== SLAMF8 SLAM family member 8, Homo sapiens ==

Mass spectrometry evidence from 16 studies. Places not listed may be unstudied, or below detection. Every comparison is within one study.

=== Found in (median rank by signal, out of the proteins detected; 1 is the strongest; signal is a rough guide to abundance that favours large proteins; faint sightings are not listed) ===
  THP-1 macrophages	rank 1500 of 3200 (7 studies, 790 to 3300)
  monocyte-derived macrophages	rank 2200 of 5700 (4 studies, 480 to 2800)
  iPSC-derived macrophages	rank 2900 of 9100 (1 study)
  macrophages	rank 1900 of 3600 (2 studies, 1900 to 2000)

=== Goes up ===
  1000 nM PTN vs untreated [human iPSC-derived microglia-like cells]: 2.9x (n=4)
  extracellular ORF8 (12 h) vs mock [human monocyte-derived M0 macrophages differentiated in culture with M-CSF]: 3.4x (n=3)
  extracellular ORF8 (48 h) vs mock [human monocyte-derived M0 macrophages differentiated in culture with M-CSF]: 2x (n=3)
  CAF-induced MDSC vs immature dendritic cells [monocyte-derived myeloid cells from healthy human blood donors]: quantified only in CAF-induced MDSC (n=3)

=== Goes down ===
  LPS (24 h) vs unstimulated [human iPSC-derived macrophages (KOLF2 line) differentiated in culture]: 2.6x (n=3)
  M1 polarization (LPS + IFN-gamma) vs M2 polarization (IL-4 + IL-13) [in vitro polarized macrophages derived from blood monocytes of healthy donors]: 4.4x (n=3)
  metformin vs no metformin, both with IFN-gamma [human monocyte-derived macrophages]: 2.7x (n=8)